== Escherichia coli glnL, Sensory histidine kinase/phosphatase NtrB [P0AFB5] ==

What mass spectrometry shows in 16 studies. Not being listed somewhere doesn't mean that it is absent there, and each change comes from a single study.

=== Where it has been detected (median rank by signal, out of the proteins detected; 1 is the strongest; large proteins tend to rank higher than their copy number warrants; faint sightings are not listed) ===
  cultured cells — #1200 of 2400 (10 studies, middle half 920 to 1500)
  biofilm — #1600 of 2400 (1 study)
  cultured cells (Escherichia coli with Escherichia virus T7) — #1800 of 2700 (1 study)

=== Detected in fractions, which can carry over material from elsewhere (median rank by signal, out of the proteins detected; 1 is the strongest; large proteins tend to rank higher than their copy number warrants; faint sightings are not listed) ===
  cultured cells, protein aggregates — #430 of 2400 (1 study)

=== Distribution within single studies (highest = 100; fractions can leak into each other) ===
  fractions of cultured cells: membrane vesicles, gradient fraction 10 100, membrane vesicles 97, membrane vesicles, gradient fraction 8 90, membrane vesicles, gradient fraction 7 77, down to membrane vesicles, gradient fraction 5 52

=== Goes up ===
  early stationary phase vs exponential phase, in Escherichia coli K-12 DH5α cells grown in M9LB medium: 1.9x (n=3)

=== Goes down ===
  editing-deficient IleRS vs wild-type IleRS, both with clpB deletion and valine added, in Escherichia coli K-12 cells: 1.9x (n=4)
  editing-deficient IleRS vs wild-type IleRS, both with clpB deletion and norvaline added, in Escherichia coli K-12 cells: 1.8x (n=4)
  valine added vs no addition, editing-deficient IleRS with clpB deletion, in Escherichia coli K-12 cells: 1.6x (n=4)
  aerobic vs anaerobic growth, wild type, in uropathogenic Escherichia coli CFT073 cells grown in MOPS glucose minimal medium: 1.8x (n=3)

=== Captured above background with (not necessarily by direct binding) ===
  Resc4 pull-down vs column without bait, in soluble lysate of Escherichia coli on Ni-NTA columns: quantified only in Resc4 bait (n=2)